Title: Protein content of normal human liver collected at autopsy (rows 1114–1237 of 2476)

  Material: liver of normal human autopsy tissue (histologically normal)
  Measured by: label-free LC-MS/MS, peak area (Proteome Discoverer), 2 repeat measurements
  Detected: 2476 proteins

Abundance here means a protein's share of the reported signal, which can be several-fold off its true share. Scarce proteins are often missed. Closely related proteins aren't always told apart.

  GFUS | 61 ppm
  RBMXL1 | 61 ppm
  RBMXL2 | 61 ppm
  MPC1 | 60 ppm
  SPCS2 | 60 ppm
  A1CF | 60 ppm
  COA3 | 60 ppm
  EIF3F | 60 ppm
  PSMC1 | 60 ppm
  FUOM | 59 ppm
  GMPPA | 59 ppm
  FAU | 59 ppm
  GALT | 59 ppm
  NANS | 59 ppm
  PPP2R1B | 59 ppm
  SLC2A1 | 59 ppm
  LETM1 | 59 ppm
  DDX1 | 59 ppm
  GLS2 | 59 ppm
  ATP6V1B1 | 58 ppm
  TPP2 | 58 ppm
  OGDH | 58 ppm
  HLA-E | 58 ppm
  SKP1 | 58 ppm
  COX7A2 | 58 ppm
  PSMD13 | 58 ppm
  PSMB5 | 58 ppm
  HSPG2 | 58 ppm
  TAT | 58 ppm
  AFG2A | 58 ppm
  PURA | 58 ppm
  DCUN1D1 | 58 ppm
  ANPEP | 57 ppm
  MT-CO2 | 57 ppm
  PMPCB | 57 ppm
  CYP2B6 | 57 ppm
  SCRN2 | 57 ppm
  ESYT1 | 57 ppm
  NDUFB3 | 57 ppm
  ABCD3 | 57 ppm
  RBP1 | 57 ppm
  GPX3 | 57 ppm
  CLTA | 57 ppm
  HDGF | 56 ppm
  CHCHD2 | 56 ppm
  ARSL | 56 ppm
  RPS23 | 56 ppm
  ACOX3 | 56 ppm
  CTNNB1 | 56 ppm
  SEC24D | 56 ppm
  ALYREF | 55 ppm
  NAGK | 55 ppm
  EIF2S3 | 55 ppm
  PCBP4 | 55 ppm, detected in 1 of 2
  RPA3 | 55 ppm
  DDX39B | 55 ppm
  IGLC7 | 55 ppm
  SEPTIN11 | 55 ppm
  PTGES3 | 55 ppm
  EIF3M | 55 ppm
  F2 | 54 ppm
  STIP1 | 54 ppm
  LPCAT4 | 54 ppm, detected in 1 of 2
  S100A4 | 54 ppm
  SARS1 | 54 ppm
  FSCN1 | 54 ppm
  FN3K | 53 ppm
  ACTR3B | 53 ppm
  NUCB2 | 53 ppm
  PTPA | 53 ppm
  LANCL1 | 53 ppm
  NDUFA6 | 53 ppm
  ATP6V1B2 | 53 ppm
  GFPT1 | 53 ppm
  RPL36 | 53 ppm, detected in 1 of 2
  LHPP | 53 ppm
  NDUFA2 | 53 ppm
  ORM2 | 53 ppm
  SUB1 | 52 ppm
  NDUFA13 | 52 ppm, detected in 1 of 2
  UGT1A3 | 52 ppm
  PGLYRP2 | 52 ppm
  PITPNA | 52 ppm, detected in 1 of 2
  DDX17 | 52 ppm
  NQO2 | 52 ppm
  NPC2 | 52 ppm
  USO1 | 52 ppm
  CD163 | 52 ppm
  SRP68 | 52 ppm
  GK | 51 ppm
  ECHDC1 | 51 ppm
  STBD1 | 51 ppm
  HACL1 | 51 ppm
  GK3 | 51 ppm
  AP2M1 | 51 ppm
  MGST3 | 51 ppm
  SH3BGRL2 | 51 ppm
  MTDH | 51 ppm
  F11R | 51 ppm
  FAM114A1 | 51 ppm
  GSTT1 | 51 ppm
  LRRC47 | 50 ppm
  MOV10 | 50 ppm, detected in 1 of 2
  TMT1B | 50 ppm
  ARHGAP45 | 50 ppm, detected in 1 of 2
  FKBP11 | 50 ppm
  SETD7 | 50 ppm, detected in 1 of 2
  ATP12A | 50 ppm, detected in 1 of 2
  RAB5B | 50 ppm
  FDXR | 49 ppm
  SLC25A15 | 49 ppm
  ITGA1 | 49 ppm
  RPL26L1 | 49 ppm
  TUBAL3 | 49 ppm
  NEDD8 | 49 ppm
  DDX39A | 49 ppm
  AP2B1 | 49 ppm
  RPL28 | 48 ppm, detected in 1 of 2
  OTUD7B | 48 ppm, detected in 1 of 2
  DNAH7 | 48 ppm
  RDH11 | 48 ppm
  NAP1L4 | 48 ppm
  DHX9 | 48 ppm
  PON2 | 48 ppm